Title: Protein abundance in bone marrow neutrophils of Gfi1 heterozygous mice [1-452 of 905]

Neutrophils were isolated from the bone marrow of 5–8-week-old mice carrying one null allele of Gfi1 and served as the reference group in a study of Gfi1 mutants. Gfi1 is a zinc-finger transcriptional repressor required for neutrophil differentiation, and mutations in the human gene cause severe congenital neutropenia. Proteins were measured by label-free data-independent acquisition (SWATH-MS).

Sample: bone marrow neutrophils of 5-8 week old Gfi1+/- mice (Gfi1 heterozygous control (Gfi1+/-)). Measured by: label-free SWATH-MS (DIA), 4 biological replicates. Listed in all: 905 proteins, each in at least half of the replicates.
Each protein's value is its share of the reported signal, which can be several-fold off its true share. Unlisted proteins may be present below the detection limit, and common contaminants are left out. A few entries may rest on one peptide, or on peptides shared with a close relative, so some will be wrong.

S100a9 (Protein S100-A9): 8%; Chil3 (Chitinase-like protein 3): 5.3%; Mpo (Myeloperoxidase): 3.7%; Actb (Actin, cytoplasmic 1): 2.4%; Ltf (Lactotransferrin): 1.7%; Tkt (Transketolase): 1.5%; Arhgdib (Rho GDP-dissociation inhibitor 2): 1.2%; Hspa8 (Heat shock cognate 71 kDa protein): 1.1%; Myh9 (Myosin-9): 1%; Elane (Neutrophil elastase): 0.91%; G6pdx (Glucose-6-phosphate 1-dehydrogenase X): 0.87%; Ppia (Peptidyl-prolyl cis-trans isomerase A): 0.86%; Lta4h (Leukotriene A-4 hydrolase): 0.85%; Ldha (L-lactate dehydrogenase A chain): 0.79%; Cotl1 (Coactosin-like protein): 0.78%; Pkm (Pyruvate kinase PKM): 0.77%; Serpinb1a (Leukocyte elastase inhibitor A): 0.75%; S100a8 (Protein S100-A8): 0.73%; Anxa1 (Annexin A1): 0.73%; Eef2 (Elongation factor 2): 0.72%; Mmp9 (Matrix metalloproteinase-9): 0.7%; Arpc4 (Actin-related protein 2/3 complex subunit 4): 0.69%.
Cd177 (CD177 antigen): 0.63%; Vim (Vimentin): 0.62%; Hsp90ab1 (Heat shock protein HSP 90-beta): 0.61%; Pdia3 (Protein disulfide-isomerase A3): 0.6%; Gstm1 (Glutathione S-transferase Mu 1): 0.59%; Pygl (Glycogen phosphorylase, liver form): 0.57%; Itgam (Integrin alpha-M): 0.55%; Cltc (Clathrin heavy chain 1): 0.55%; Atp5f1b (ATP synthase F(1) complex catalytic subunit beta, mitochondrial): 0.53%; P4hb (Protein disulfide-isomerase): 0.5%; Rac2 (Ras-related C3 botulinum toxin substrate 2): 0.5%; Iqgap1 (Ras GTPase-activating-like protein IQGAP1): 0.49%; Lcp1 (Plastin-2): 0.49%; Tln1 (Talin-1): 0.47%; Cfl1 (Cofilin-1): 0.46%; Eno1 (Alpha-enolase): 0.46%; Hsp90b1 (Endoplasmin): 0.45%; Ncl (Nucleolin): 0.43%; Anxa2 (Annexin A2): 0.42%; C3 (Complement C3): 0.42%; Mmp8 (Neutrophil collagenase): 0.41%; Itgb2 (Integrin beta-2): 0.4%.
Sqor (Sulfide:quinone oxidoreductase, mitochondrial): 0.39%; Ywhaz (14-3-3 protein zeta/delta): 0.39%; Anxa6 (Annexin A6): 0.38%; Pgd (6-phosphogluconate dehydrogenase, decarboxylating): 0.37%; Rpl27 (Large ribosomal subunit protein eL27): 0.36%; Flna (Filamin-A): 0.36%; Vcp (Transitional endoplasmic reticulum ATPase): 0.35%; Mdh2 (Malate dehydrogenase, mitochondrial): 0.35%; Cybb (NADPH oxidase 2): 0.34%; Hspa5 (Endoplasmic reticulum chaperone BiP): 0.34%; Hp (Haptoglobin): 0.31%; Atp5f1a (ATP synthase F(1) complex subunit alpha, mitochondrial): 0.3%; Prdx5 (Peroxiredoxin-5, mitochondrial): 0.29%; Actr3 (Actin-related protein 3): 0.29%; Coro1a (Coronin-1A): 0.29%; Pdia6 (Protein disulfide-isomerase A6): 0.29%; Sun2 (SUN domain-containing protein 2): 0.29%; Gpi (Glucose-6-phosphate isomerase): 0.28%; Rab11b (Ras-related protein Rab-11B): 0.27%; Cct8 (T-complex protein 1 subunit theta): 0.27%; Plbd1 (Phospholipase B-like 1): 0.27%; Aldh2 (Aldehyde dehydrogenase, mitochondrial): 0.27%.
Eef1a1 (Elongation factor 1-alpha 1): 0.26%; Actr2 (Actin-related protein 2): 0.26%; Calr (Calreticulin): 0.26%; Gpx1 (Glutathione peroxidase 1): 0.26%; Pgk1 (Phosphoglycerate kinase 1): 0.25%; Rps9 (Small ribosomal subunit protein uS4): 0.25%; Esyt1 (Extended synaptotagmin-1): 0.25%; Wdr1 (WD repeat-containing protein 1): 0.24%; Tpi1 (Triosephosphate isomerase): 0.24%; Vcl (Vinculin): 0.24%; Gda (Guanine deaminase): 0.23%; Aprt (Adenine phosphoribosyltransferase): 0.23%; Rpl7 (Large ribosomal subunit protein uL30): 0.23%; Cap1 (Adenylyl cyclase-associated protein 1): 0.23%; Cct3 (T-complex protein 1 subunit gamma): 0.23%; Rpl6 (Large ribosomal subunit protein eL6): 0.22%; Pfn1 (Profilin-1): 0.22%; Prdx6 (Peroxiredoxin-6): 0.22%; Taldo1 (Transaldolase): 0.22%; Pfdn2 (Prefoldin subunit 2): 0.22%; Psme1 (Proteasome activator complex subunit 1): 0.22%; Pnkp (Bifunctional polynucleotide phosphatase/kinase): 0.22%.
Got2 (Aspartate aminotransferase, mitochondrial): 0.21%; Prtn3 (Myeloblastin): 0.21%; Hba (Hemoglobin subunit alpha): 0.21%; Rack1 (Small ribosomal subunit protein RACK1): 0.21%; Myl6 (Myosin light polypeptide 6): 0.21%; Hsp90aa1 (Heat shock protein HSP 90-alpha): 0.2%; Adpgk (ADP-dependent glucokinase): 0.2%; Slc25a5 (ADP/ATP translocase 2): 0.2%; Gsr (Glutathione reductase, mitochondrial): 0.2%; Ran (GTP-binding nuclear protein Ran): 0.2%; Hnrnpk (Heterogeneous nuclear ribonucleoprotein K): 0.2%; Ptprc (Receptor-type tyrosine-protein phosphatase C): 0.19%; Msn (Moesin): 0.19%; Gdi2 (Rab GDP dissociation inhibitor beta): 0.19%; Tuba4a (Tubulin alpha-4A chain): 0.19%; Chi3l1 (Chitinase-3-like protein 1): 0.19%; Cyrib (CYFIP-related Rac1 interactor B): 0.19%; Rab7a (Ras-related protein Rab-7a): 0.19%; Rab27a (Ras-related protein Rab-27A): 0.18%; Cdc42 (Cell division control protein 42 homolog): 0.18%; Fermt3 (Fermitin family homolog 3): 0.18%; Ncf1 (Neutrophil cytosol factor 1): 0.18%.
Glud1 (Glutamate dehydrogenase 1, mitochondrial): 0.18%; Psmb2 (Proteasome subunit beta type-2): 0.17%; Ddx3x (ATP-dependent RNA helicase DDX3X): 0.17%; Anxa5 (Annexin A5): 0.17%; Ddx5 (Probable ATP-dependent RNA helicase DDX5): 0.17%; Prdx1 (Peroxiredoxin-1): 0.17%; H2bc12 (Histone H2B type 1-K): 0.17%; Uba52 (Ubiquitin-ribosomal protein eL40 fusion protein): 0.16%; Kctd12 (BTB/POZ domain-containing protein KCTD12): 0.16%; Myl12b (Myosin regulatory light chain 12B): 0.16%; Pnp (Purine nucleoside phosphorylase): 0.16%; Ptpn6 (Tyrosine-protein phosphatase non-receptor type 6): 0.16%; Adss1 (Adenylosuccinate synthetase isozyme 1): 0.16%; Rps3 (Small ribosomal subunit protein uS3): 0.16%; Uba1 (Ubiquitin-like modifier-activating enzyme 1): 0.16%; Cs (Citrate synthase, mitochondrial): 0.15%; Arpc2 (Actin-related protein 2/3 complex subunit 2): 0.15%; Rnh1 (Ribonuclease inhibitor): 0.15%; Ostf1 (Osteoclast-stimulating factor 1): 0.15%; Hnrnpm (Heterogeneous nuclear ribonucleoprotein M): 0.15%; Snd1 (Staphylococcal nuclease domain-containing protein 1): 0.15%; Hk3 (Hexokinase-3): 0.14%.
Cct2 (T-complex protein 1 subunit beta): 0.14%; Mapk14 (Mitogen-activated protein kinase 14): 0.14%; Rpl4 (Large ribosomal subunit protein uL4): 0.14%; Capzb (F-actin-capping protein subunit beta): 0.14%; Rps18 (Small ribosomal subunit protein uS13): 0.14%; Ppib (Peptidyl-prolyl cis-trans isomerase B): 0.14%; Ckap4 (Cytoskeleton-associated protein 4): 0.14%; Sptbn1 (Spectrin beta chain, non-erythrocytic 1): 0.13%; Sptan1 (Spectrin alpha chain, non-erythrocytic 1): 0.13%; Anxa11 (Annexin A11): 0.13%; Hnrnpa2b1 (Heterogeneous nuclear ribonucleoproteins A2/B1): 0.13%; Eef1g (Elongation factor 1-gamma): 0.13%; Hprt1 (Hypoxanthine-guanine phosphoribosyltransferase): 0.13%; Rps15a (Small ribosomal subunit protein uS8): 0.13%; Ankfy1 (Rabankyrin-5): 0.13%; Ppp2r1a (Serine/threonine-protein phosphatase 2A 65 kDa regulatory subunit A alpha isoform): 0.13%; Dhx9 (ATP-dependent RNA helicase A): 0.13%; Syncrip (Heterogeneous nuclear ribonucleoprotein Q): 0.13%; Fn1 (Fibronectin): 0.12%; Ipo5 (Importin-5): 0.12%; Aldoa (Fructose-bisphosphate aldolase A): 0.12%; Myo1f (Unconventional myosin-If): 0.12%.
F13a1 (Coagulation factor XIII A chain): 0.12%; Vdac2 (Non-selective voltage-gated ion channel VDAC2): 0.12%; Pcbp1 (Poly(rC)-binding protein 1): 0.12%; Eif3a (Eukaryotic translation initiation factor 3 subunit A): 0.12%; Rpn1 (Dolichyl-diphosphooligosaccharide--protein glycosyltransferase subunit 1): 0.12%; Ncf4 (Neutrophil cytosol factor 4): 0.12%; Thbs1 (Thrombospondin-1): 0.12%; Hnrnpc (Heterogeneous nuclear ribonucleoproteins C1/C2): 0.12%; Rnpep (Aminopeptidase B): 0.12%; Capg (Macrophage-capping protein): 0.12%; Hnrnpd (Heterogeneous nuclear ribonucleoprotein D0): 0.12%; Lmnb1 (Lamin-B1): 0.12%; Atp6v1a (V-type proton ATPase catalytic subunit A): 0.12%; Arpc1b (Actin-related protein 2/3 complex subunit 1B): 0.12%; Hbb-b1 (Hemoglobin subunit beta-1): 0.11%; Rplp0 (Large ribosomal subunit protein uL10): 0.11%; Plec (Plectin): 0.11%; Vat1 (Synaptic vesicle membrane protein VAT-1 homolog): 0.11%; Casp8 (Caspase-8): 0.11%; Psmb8 (Proteasome subunit beta type-8): 0.11%; Rpl22 (Large ribosomal subunit protein eL22): 0.11%; Padi4 (Protein-arginine deiminase type-4): 0.11%.
Eif5a (Eukaryotic translation initiation factor 5A-1): 0.11%; Mcm2 (DNA replication licensing factor MCM2): 0.11%; Rpl14 (Large ribosomal subunit protein eL14): 0.11%; Acadl (Long-chain specific acyl-CoA dehydrogenase, mitochondrial): 0.11%; Twf2 (Twinfilin-2): 0.11%; Ncf2 (Neutrophil cytosol factor 2): 0.11%; Actn4 (Alpha-actinin-4): 0.11%; Efhd2 (EF-hand domain-containing protein D2): 0.11%; Anxa3 (Annexin A3): 0.11%; Clic1 (Chloride intracellular channel protein 1): 0.11%; Cmpk2 (UMP-CMP kinase 2, mitochondrial): 0.11%; Dars1 (Aspartate--tRNA ligase, cytoplasmic): 0.1%; Pgam1 (Phosphoglycerate mutase 1): 0.1%; Rpl13a (Large ribosomal subunit protein uL13): 0.1%; Usp5 (Ubiquitin carboxyl-terminal hydrolase 5): 0.1%; Atic (Bifunctional purine biosynthesis protein ATIC): 0.1%; Pabpc1 (Polyadenylate-binding protein 1): 0.1%; Pgls (6-phosphogluconolactonase): 0.1%; Ddost (Dolichyl-diphosphooligosaccharide--protein glycosyltransferase 48 kDa subunit): 0.1%; Acaa2 (3-ketoacyl-CoA thiolase, mitochondrial): 0.1%; Vps35 (Vacuolar protein sorting-associated protein 35): 0.1%; Tpm3 (Tropomyosin alpha-3 chain): 0.1%.
Cndp2 (Cytosolic non-specific dipeptidase): 0.1%; Mcm7 (DNA replication licensing factor MCM7): 0.1%; Aco2 (Aconitate hydratase, mitochondrial): 0.1%; Pcna (Proliferating cell nuclear antigen): 0.1%; Gart (Trifunctional purine biosynthetic protein adenosine-3): 0.099%; Atp5po (ATP synthase peripheral stalk subunit OSCP, mitochondrial): 0.099%; Pglyrp1 (Peptidoglycan recognition protein 1): 0.099%; Rpsa (Small ribosomal subunit protein uS2): 0.098%; Ngp (Neutrophilic granule protein): 0.097%; Dek (Protein DEK): 0.096%; Gsn (Gelsolin): 0.096%; Phgdh (D-3-phosphoglycerate dehydrogenase): 0.095%; Srsf1 (Serine/arginine-rich splicing factor 1): 0.095%; Psma4 (Proteasome subunit alpha type-4): 0.093%; Cct4 (T-complex protein 1 subunit delta): 0.093%; Alb (Albumin): 0.092%; Stip1 (Stress-induced-phosphoprotein 1): 0.092%; Arhgef1 (Rho guanine nucleotide exchange factor 1): 0.091%; Hnrnpf (Heterogeneous nuclear ribonucleoprotein F): 0.091%; Eif3e (Eukaryotic translation initiation factor 3 subunit E): 0.091%; Lgals1 (Galectin-1): 0.09%; Rps16 (Small ribosomal subunit protein uS9): 0.09%.
Aldh3b1 (Aldehyde dehydrogenase family 3 member B1): 0.09%; Phb2 (Prohibitin-2): 0.089%; Capn1 (Calpain-1 catalytic subunit): 0.089%; Psat1 (Phosphoserine aminotransferase): 0.089%; Man2b1 (Lysosomal alpha-mannosidase): 0.089%; Vps4b (Vacuolar protein sorting-associated protein 4B): 0.087%; Abracl (Costars family protein ABRACL): 0.087%; Ywhae (14-3-3 protein epsilon): 0.086%; Lbr (Delta(14)-sterol reductase LBR): 0.086%; Cd44 (CD44 antigen): 0.086%; Capza1 (F-actin-capping protein subunit alpha-1): 0.085%; Cand1 (Cullin-associated NEDD8-dissociated protein 1): 0.085%; Phb1 (Prohibitin 1): 0.083%; Ilf2 (Interleukin enhancer-binding factor 2): 0.082%; Dnmt1 (DNA (cytosine-5)-methyltransferase 1): 0.081%; Myo1g (Unconventional myosin-Ig): 0.081%; Cycs (Cytochrome c, somatic): 0.081%; Erp29 (Endoplasmic reticulum resident protein 29): 0.08%; Srsf3 (Serine/arginine-rich splicing factor 3): 0.08%; Rps7 (Small ribosomal subunit protein eS7): 0.079%; Lrrc59 (Leucine-rich repeat-containing protein 59): 0.079%; Rpl15 (Large ribosomal subunit protein eL15): 0.079%.
Glrx (Glutaredoxin-1): 0.079%; Npepps (Puromycin-sensitive aminopeptidase): 0.078%; Eef1d (Elongation factor 1-delta): 0.078%; Sod1 (Superoxide dismutase [Cu-Zn]): 0.078%; Rplp2 (Large ribosomal subunit protein P2): 0.077%; Gca (Grancalcin): 0.076%; Ftl1 (Ferritin light chain 1): 0.076%; Sri (Sorcin): 0.075%; Slc25a4 (ADP/ATP translocase 1): 0.075%; Ywhab (14-3-3 protein beta/alpha): 0.075%; Ero1a (ERO1-like protein alpha): 0.074%; Eif3f (Eukaryotic translation initiation factor 3 subunit F): 0.074%; Ethe1 (Persulfide dioxygenase ETHE1, mitochondrial): 0.074%; Hk2 (Hexokinase-2): 0.074%; Hadha (Trifunctional enzyme subunit alpha, mitochondrial): 0.074%; Ssr4 (Translocon-associated protein subunit delta): 0.073%; Psma5 (Proteasome subunit alpha type-5): 0.073%; Cpne3 (Copine-3): 0.073%; Plcg2 (1-phosphatidylinositol 4,5-bisphosphate phosphodiesterase gamma-2): 0.072%; Ube2d3 (Ubiquitin-conjugating enzyme E2 D3): 0.072%; Hsd11b1 (11-beta-hydroxysteroid dehydrogenase 1): 0.072%; Dok3 (Docking protein 3): 0.072%.
Ehd4 (EH domain-containing protein 4): 0.072%; Pld4 (5'-3' exonuclease PLD4): 0.071%; Alox5 (Polyunsaturated fatty acid 5-lipoxygenase): 0.07%; Rpl26 (Large ribosomal subunit protein uL24): 0.07%; Hspe1 (10 kDa heat shock protein, mitochondrial): 0.07%; Vasp (Vasodilator-stimulated phosphoprotein): 0.07%; Naca (Nascent polypeptide-associated complex subunit alpha, muscle-specific form): 0.069%; Khsrp (Far upstream element-binding protein 2): 0.068%; Ugt1a7 (UDP-glucuronosyltransferase 1A7): 0.068%; Nme2 (Nucleoside diphosphate kinase B): 0.068%; Rrm1 (Ribonucleoside-diphosphate reductase large subunit): 0.068%; Snrpn (Small nuclear ribonucleoprotein-associated protein N): 0.068%; Mcm6 (DNA replication licensing factor MCM6): 0.067%; Anp32a (Acidic leucine-rich nuclear phosphoprotein 32 family member A): 0.067%; Uqcrc1 (Cytochrome b-c1 complex subunit 1, mitochondrial): 0.067%; Mif (Macrophage migration inhibitory factor): 0.066%; Gapdh (Glyceraldehyde-3-phosphate dehydrogenase): 0.065%; Cpne1 (Copine-1): 0.065%; Rpl18 (Large ribosomal subunit protein eL18): 0.065%; Psmc3 (26S proteasome regulatory subunit 6A): 0.064%; Hmgb2 (High mobility group protein B2): 0.064%; Srm (Spermidine synthase): 0.064%.
Anp32b (Acidic leucine-rich nuclear phosphoprotein 32 family member B): 0.064%; Canx (Calnexin): 0.063%; Rhoa (Transforming protein RhoA): 0.063%; Ezr (Ezrin): 0.063%; Psma6 (Proteasome subunit alpha type-6): 0.063%; Rps21 (Small ribosomal subunit protein eS21): 0.062%; Atp5mf (ATP synthase F(0) complex subunit f, mitochondrial): 0.062%; Trim28 (Transcription intermediary factor 1-beta): 0.062%; Vav1 (Proto-oncogene vav): 0.062%; Rbmx (RNA-binding motif protein, X chromosome): 0.062%; Idh1 (Isocitrate dehydrogenase [NADP] cytoplasmic): 0.062%; Ruvbl1 (RuvB-like 1): 0.062%; Snrnp200 (U5 small nuclear ribonucleoprotein 200 kDa helicase): 0.061%; Anxa7 (Annexin A7): 0.061%; Arhgdia (Rho GDP-dissociation inhibitor 1): 0.061%; Etf1 (Eukaryotic peptide chain release factor subunit 1): 0.061%; Cct6a (T-complex protein 1 subunit zeta): 0.061%; Psma3 (Proteasome subunit alpha type-3): 0.061%; Mgst1 (Microsomal glutathione S-transferase 1): 0.06%; Rps19 (Small ribosomal subunit protein eS19): 0.06%; Xdh (Xanthine dehydrogenase/oxidase): 0.059%; Akap3 (A-kinase anchor protein 3): 0.059%.
Lman2 (Vesicular integral-membrane protein VIP36): 0.059%; Mat2a (S-adenosylmethionine synthase isoform type-2): 0.059%; Sfpq (Splicing factor, proline- and glutamine-rich): 0.059%; Grk2 (Beta-adrenergic receptor kinase 1): 0.058%; Atp6v1b2 (V-type proton ATPase subunit B, brain isoform): 0.058%; Ctsg (Cathepsin G): 0.058%; Psmd2 (26S proteasome non-ATPase regulatory subunit 2): 0.058%; Ppp2ca (Serine/threonine-protein phosphatase 2A catalytic subunit alpha isoform): 0.057%; Rpia (Ribose-5-phosphate isomerase): 0.057%; Hnrnpab (Heterogeneous nuclear ribonucleoprotein A/B): 0.057%; Cyfip1 (Cytoplasmic FMR1-interacting protein 1): 0.057%; Snrpd2 (Small nuclear ribonucleoprotein Sm D2): 0.057%; Kpnb1 (Importin subunit beta-1): 0.057%; Pcbp2 (Poly(rC)-binding protein 2): 0.056%; Impa1 (Inositol monophosphatase 1): 0.056%; Eif4a1 (Eukaryotic initiation factor 4A-I): 0.054%; Rpl18a (Large ribosomal subunit protein eL20): 0.054%; Pa2g4 (Proliferation-associated protein 2G4): 0.054%; Eif4g1 (Eukaryotic translation initiation factor 4 gamma 1): 0.054%; Msra (Mitochondrial peptide methionine sulfoxide reductase): 0.054%; Etfa (Electron transfer flavoprotein subunit alpha, mitochondrial): 0.054%; Tardbp (TAR DNA-binding protein 43): 0.054%.
Camp (Cathelicidin antimicrobial peptide): 0.053%; Fmnl1 (Formin-like protein 1): 0.053%; Lgals3 (Galectin-3): 0.053%; Slc25a3 (Solute carrier family 25 member 3): 0.053%; Rars1 (Arginine--tRNA ligase, cytoplasmic): 0.053%; Tpt1 (Translationally-controlled tumor protein): 0.052%; Arpc5 (Actin-related protein 2/3 complex subunit 5): 0.052%; Ctsd (Cathepsin D): 0.052%; Ndufa4 (Cytochrome c oxidase subunit NDUFA4): 0.052%; Ptgr1 (Prostaglandin reductase 1): 0.052%; Eif3c (Eukaryotic translation initiation factor 3 subunit C): 0.052%; Actn1 (Alpha-actinin-1): 0.052%; Rpl11 (Large ribosomal subunit protein uL5): 0.052%; Rpl27a (Large ribosomal subunit protein uL15): 0.052%; Mdh1 (Malate dehydrogenase, cytoplasmic): 0.051%; Psmc6 (26S proteasome regulatory subunit 10B): 0.051%; Arhgap45 (Rho GTPase-activating protein 45): 0.051%; Plin3 (Perilipin-3): 0.05%; Dnm2 (Dynamin-2): 0.05%; Mcm4 (DNA replication licensing factor MCM4): 0.05%; Ptpa (Serine/threonine-protein phosphatase 2A activator): 0.05%; Mcm5 (DNA replication licensing factor MCM5): 0.05%.
Adss2 (Adenylosuccinate synthetase isozyme 2): 0.05%; Rpl7a (Large ribosomal subunit protein eL8): 0.05%; Oat (Ornithine aminotransferase, mitochondrial): 0.05%; Hadhb (Trifunctional enzyme subunit beta, mitochondrial): 0.05%; Srsf7 (Serine/arginine-rich splicing factor 7): 0.049%; Mapk1 (Mitogen-activated protein kinase 1): 0.049%; Atp5f1c (ATP synthase F(1) complex subunit gamma, mitochondrial): 0.049%; Slc25a11 (Mitochondrial 2-oxoglutarate/malate carrier protein): 0.048%; Ube2v2 (Ubiquitin-conjugating enzyme E2 variant 2): 0.047%; Rps25 (Small ribosomal subunit protein eS25): 0.047%; Rab5c (Ras-related protein Rab-5C): 0.047%; Idh2 (Isocitrate dehydrogenase [NADP], mitochondrial): 0.047%; Dnajb11 (DnaJ homolog subfamily B member 11): 0.046%; Arpc3 (Actin-related protein 2/3 complex subunit 3): 0.046%; Psmd5 (26S proteasome non-ATPase regulatory subunit 5): 0.046%; Uqcrc2 (Cytochrome b-c1 complex subunit 2, mitochondrial): 0.046%; Pacsin2 (Protein kinase C and casein kinase substrate in neurons protein 2): 0.045%; Hdac1 (Histone deacetylase 1): 0.045%; Arcn1 (Coatomer subunit delta): 0.045%; Txndc5 (Thioredoxin domain-containing protein 5): 0.044%; Paics (Bifunctional phosphoribosylaminoimidazole carboxylase/phosphoribosylaminoimidazole succinocarboxamide synthetase): 0.044%; Mlec (Malectin): 0.044%.
Ehd1 (EH domain-containing protein 1): 0.044%; Rps3a (Small ribosomal subunit protein eS1): 0.044%; Dhx15 (ATP-dependent RNA helicase DHX15): 0.044%; Pdcd4 (Programmed cell death protein 4): 0.044%; Nono (Non-POU domain-containing octamer-binding protein): 0.043%; Sh3bgrl (Adapter Sh3bgrl): 0.043%; Septin9 (Septin-9): 0.043%; Samhd1 (Deoxynucleoside triphosphate triphosphohydrolase SAMHD1): 0.043%; Vdac1 (Non-selective voltage-gated ion channel VDAC1): 0.043%; Tubb5 (Tubulin beta-5 chain): 0.043%; Rab14 (Ras-related protein Rab-14): 0.043%; Grb2 (Growth factor receptor-bound protein 2): 0.042%; Surf4 (Surfeit locus protein 4): 0.042%; Snrnp70 (U1 small nuclear ribonucleoprotein 70 kDa): 0.042%; Cct7 (T-complex protein 1 subunit eta): 0.042%; Ctsb (Cathepsin B): 0.042%; Eif3l (Eukaryotic translation initiation factor 3 subunit L): 0.042%; Scp2 (Sterol carrier protein 2): 0.041%; Adgre5 (Adhesion G protein-coupled receptor E5): 0.041%; H2-D1 (H-2 class I histocompatibility antigen, D-B alpha chain): 0.041%; Tcp1 (T-complex protein 1 subunit alpha): 0.041%; Creg1 (Protein CREG1): 0.041%.
Bub3 (Mitotic checkpoint protein BUB3): 0.041%; Uggt1 (UDP-glucose:glycoprotein glucosyltransferase 1): 0.04%; Impdh2 (Inosine-5'-monophosphate dehydrogenase 2): 0.04%; Ak2 (Adenylate kinase 2, mitochondrial): 0.039%; Stxbp2 (Syntaxin-binding protein 2): 0.039%; Ide (Insulin-degrading enzyme): 0.039%; Ctse (Cathepsin E): 0.039%; Arhgap1 (Rho GTPase-activating protein 1): 0.039%; Napsa (Napsin-A): 0.039%; Mcm3 (DNA replication licensing factor MCM3): 0.039%; Cst3 (Cystatin-C): 0.039%; Sdhb (Succinate dehydrogenase [ubiquinone] iron-sulfur subunit, mitochondrial): 0.039%; Env1 (MLV-related proviral Env polyprotein): 0.039%; St13 (Hsc70-interacting protein): 0.039%; Etfb (Electron transfer flavoprotein subunit beta): 0.039%; Retnlg (Resistin-like gamma): 0.038%; Cox6b1 (Cytochrome c oxidase subunit 6B1): 0.038%; Rpl13 (Large ribosomal subunit protein eL13): 0.038%; B4galnt1 (Beta-1,4 N-acetylgalactosaminyltransferase 1): 0.038%; Prmt1 (Protein arginine N-methyltransferase 1): 0.038%; Rpn2 (Dolichyl-diphosphooligosaccharide--protein glycosyltransferase subunit 2): 0.038%; Hint1 (Adenosine 5'-monophosphoramidase HINT1): 0.037%.
Mthfd1 (C-1-tetrahydrofolate synthase, cytoplasmic): 0.037%; Hspd1 (60 kDa heat shock protein, mitochondrial): 0.037%; Cad (Multifunctional protein CAD): 0.037%; Rpl5 (Large ribosomal subunit protein uL18): 0.037%; Ddx39b (Spliceosome RNA helicase Ddx39b): 0.037%; Rpl9 (Large ribosomal subunit protein uL6): 0.037%; Hspa9 (Stress-70 protein, mitochondrial): 0.037%; Atp2a2 (Sarcoplasmic/endoplasmic reticulum calcium ATPase 2): 0.037%; Stfa2 (Stefin-2): 0.037%; Capza2 (F-actin-capping protein subunit alpha-2): 0.037%; Lsm4 (U6 snRNA-associated Sm-like protein LSm4): 0.037%; Eif3d (Eukaryotic translation initiation factor 3 subunit D): 0.036%; Slc2a3 (Solute carrier family 2, facilitated glucose transporter member 3): 0.036%; Selenbp2 (Selenium-binding protein 2): 0.036%; Sf3b1 (Splicing factor 3B subunit 1): 0.036%; Prg2 (Bone marrow proteoglycan): 0.036%; Gsdmd (Gasdermin-D): 0.036%; Nckap1l (Nck-associated protein 1-like): 0.035%; Ap2a2 (AP-2 complex subunit alpha-2): 0.035%; Blvra (Biliverdin reductase A): 0.035%; Rab2a (Ras-related protein Rab-2A): 0.035%; Skap2 (Src kinase-associated phosphoprotein 2): 0.035%.
Iqgap2 (Ras GTPase-activating-like protein IQGAP2): 0.035%; Uap1l1 (UDP-N-acetylhexosamine pyrophosphorylase-like protein 1): 0.035%; Gsto1 (Glutathione S-transferase omega-1): 0.035%; Psma7 (Proteasome subunit alpha type-7): 0.035%; Ptpn1 (Tyrosine-protein phosphatase non-receptor type 1): 0.035%; Dad1 (Dolichyl-diphosphooligosaccharide--protein glycosyltransferase subunit DAD1): 0.035%; Akr1a1 (Aldo-keto reductase family 1 member A1): 0.034%; Nop56 (Nucleolar protein 56): 0.034%; Ddx17 (Probable ATP-dependent RNA helicase DDX17): 0.034%; Stk4 (Serine/threonine-protein kinase 4): 0.034%; M6pr (Cation-dependent mannose-6-phosphate receptor): 0.034%; Pdcd10 (Programmed cell death protein 10): 0.034%.

The most abundant proteins are characteristic of neutrophils: S100-A9, the rodent granule protein Chil3 (Ym1), myeloperoxidase, lactotransferrin, neutrophil elastase, the gelatinase MMP9, the collagenase MMP8 and the surface proteins CD177 and integrin alpha-M/beta-2 (Mac-1). Granule proteins made at different maturation stages all appear near the top, so the preparation spans neutrophils of several maturities. Complement C3 and serotransferrin may partly come from marrow plasma rather than the cells themselves.